Title: Ribonuclease P protein subunit p29 (Pop4) in Mus musculus [Q9CR08]

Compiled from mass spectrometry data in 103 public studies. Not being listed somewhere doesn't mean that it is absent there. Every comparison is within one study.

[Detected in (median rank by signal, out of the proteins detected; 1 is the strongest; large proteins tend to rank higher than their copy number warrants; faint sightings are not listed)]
- E0771 cells | no. 1500 of 6000 (1 study)
- neural progenitor cells | no. 1500 of 6300 (1 study)
- cancer-associated fibroblasts | no. 1600 of 5500 (1 study)
- pluripotent stem cells | no. 2000 of 7000 (1 study)
- pancreatic cancer organoids | no. 2000 of 5100 (1 study)
- BV-2 cells | no. 3000 of 8100 (1 study)
- BMA3.1A7 cells | no. 2500 of 5500 (1 study)
- IMG microglial cells | no. 3000 of 7700 (2 studies, 2800 to 3200)
- immortalized bone marrow-derived macrophages | no. 2600 of 5700 (2 studies, 2600 to 2800)
- primary myoblasts | no. 2700 of 6000 (1 study)
- small cell lung cancer cells | no. 2800 of 5700 (1 study)
- spinal cord stem cell cultures | no. 2600 of 4900 (1 study)
- CGR8 cells | no. 2900 of 6000 (1 study)
- KP-1 cells | no. 2400 of 3600 (1 study)
- J774A.1 cells | no. 3100 of 5900 (1 study)
- RAW264.7 cells | no. 3200 of 6200 (1 study)
- Th2 cells | no. 3600 of 7200 (2 studies, 3100 to 4000)
- neuroblastoma tumor | no. 3800 of 8200 (2 studies, 3100 to 4600)
- Neuro-2a cells | no. 3600 of 7200 (2 studies, 3100 to 4200)
- spermatogonia | no. 3300 of 5900 (2 studies, 2500 to 4100)
- embryonic fibroblasts | no. 3700 of 7300 (6 studies, 3500 to 5100)
- pancreatic epithelial cells | no. 3200 of 5400 (1 study)
- embryonic stem cells | no. 3200 of 5100 (16 studies, middle half 2600 to 3700)
- T cells | no. 3700 of 6800 (2 studies, 3500 to 3800)
- naive CD8+ T cells | no. 2900 of 4300 (1 study)
- CD4+ T cells | no. 3800 of 7100 (5 studies, 2300 to 4600)
- thymus | no. 4100 of 8000 (1 study)
- CD8+ T cells | no. 3800 of 6800 (9 studies, middle half 3600 to 4100)
- microglia | no. 4000 of 7200 (4 studies, 3000 to 5600)
- marginal zone B cells | no. 3300 of 4900 (1 study)
- splenic marginal zone B cells | no. 3300 of 4900 (1 study)
- C2C12 cells | no. 3700 of 6100 (2 studies, 3400 to 3900)
- bone marrow inflammatory monocytes | no. 4000 of 6700 (1 study)
- spermatocytes | no. 4100 of 7000 (1 study)
- small intestine | no. 4100 of 6900 (1 study)
- blood progenitor cells | no. 4700 of 8300 (1 study)
- posterior presomitic mesoderm | no. 4500 of 7400 (1 study)
- somites | no. 4500 of 7500 (1 study)
- B cells | no. 4500 of 7500 (1 study)
- ML-1 cells | no. 4400 of 7000 (1 study)
- anterior presomitic mesoderm | no. 4600 of 7500 (1 study)
- lymph node T cells | no. 4500 of 7000 (1 study)
- NIH-3T3 cells | no. 4400 of 6800 (2 studies, 4400 to 4500)
- B16-F10 cells | no. 4700 of 7400 (1 study)
- fibroblasts | no. 4900 of 7900 (1 study)
- retina | no. 4800 of 7300 (1 study)
- activated B cells | no. 5000 of 7800 (2 studies, 4400 to 5500)
- spinal cord macrophages | no. 5200 of 8400 (1 study)
- colon | no. 5600 of 9400 (2 studies, 4300 to 7000)
- hepatoma cells | no. 5500 of 8600 (1 study)
- cortical neurons | no. 5900 of 8600 (1 study)
- testis | no. 6000 of 8900 (2 studies, 4600 to 7400)
- primary neurons | no. 6100 of 9200 (1 study)
- kidney glomerulus | no. 6000 of 8800 (1 study)
- brain | no. 6500 of 9400 (1 study)

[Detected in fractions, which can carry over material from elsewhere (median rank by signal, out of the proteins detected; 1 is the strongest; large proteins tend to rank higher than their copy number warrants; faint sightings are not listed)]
- C2C12 cells, nucleus | no. 1300 of 5800 (1 study)
- pluripotent stem cells, chromatin | no. 1300 of 5600 (1 study)
- embryonic stem cells, chromatin | no. 1500 of 6100 (2 studies, 1200 to 1900)
- embryonic stem cells, nucleus | no. 1600 of 6700 (1 study)

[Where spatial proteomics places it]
- cytoplasm (UniProt gives nucleus and nucleolus) | liver

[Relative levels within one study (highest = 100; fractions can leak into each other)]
- BV-2 cells 100, microglia 96, cultured microglia 19

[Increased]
- primary B cells from mouse lymph nodes | activated vs naive | 2.8× (n=3)
- CD19+ B cells sorted from lymph nodes of adult C57BL/6 mice | LPS and IL-4 (24 h) vs naive | 2× (n=3)
- B cells purified from lymph nodes of adult C57BL/6 mice | anti-CD40 + IL-4 (40 h) vs naive | 1.5× (n=3)
- B cells purified from lymph nodes of adult C57BL/6 mice | anti-IgM + anti-CD40 (40 h) vs naive | 1.6× (n=3)
- B cells purified from lymph nodes of adult C57BL/6 mice | anti-IgM + anti-CD40 + IL-4 (40 h) vs naive | 1.7× (n=3)
- B cells purified from lymph nodes of adult C57BL/6 mice | anti-IgM + IL-4 (40 h) vs naive | 1.7× (n=3)
- CD8+ T cells from wild-type mice | CD3/CD28 stimulation for 48 h vs not stimulated, Foxk1 knockout | 1.5× (n=4)
- EpCAM+ colonic epithelial cells sorted from distal colon of C57BL/6 mice | CRM12 C. rodentium-attached cells (6 dpi) vs uninfected | 1.3× (n=3)
- mouse E14Tg2a embryonic stem cells | 2iL to serum/LIF for 1 day vs 2iL | 1.5× (n=3)
- allograft tumors of mouse melanoma cells grown in C57BL/6 mice | Ndufs4 knockout vs non-targeting control | 1.4× (n=4)

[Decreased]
- mouse embryonic stem cell-derived gastruloids | 48 h vs 0 h | 1.6× (n=3)
- mouse embryonic stem cell-derived gastruloids | 72 h vs 0 h | 1.7× (n=3)
- mouse embryonic stem cell-derived gastruloids | 120 h vs 0 h | 1.5× (n=3)
- immortalized mouse macrophages (wild type) | LPS (24 h) vs untreated | 2.8× (n=3)
- kidney of C57BL/6J mice | 4 weeks vs 1 week of age | 1.9× (n=10)
- macrophages differentiated in culture from mouse Hoxb8 progenitors with M-CSF | poly(I:C) (10 µg/ml, 24 h) vs untrained | 1.6× (n=4)
- cultured primary mouse mast cells | IgE and IL-4 vs untreated | 1.8× (n=4)
- mouse MH22a hepatoma cells | tirapazamine-resistant subline (kept in 5 µM tirapazamine) vs parental line | 1.3× (n=3)
- sorted male germ cells from mouse testis | early pachytene vs zygotene spermatocytes | 1.5× (n=3)

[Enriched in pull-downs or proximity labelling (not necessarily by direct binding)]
- nuclear extracts of mouse embryonic stem cells incubated with beads | Klf2 pull-down vs control pull-down | 2.8× (n=2, technical repeats)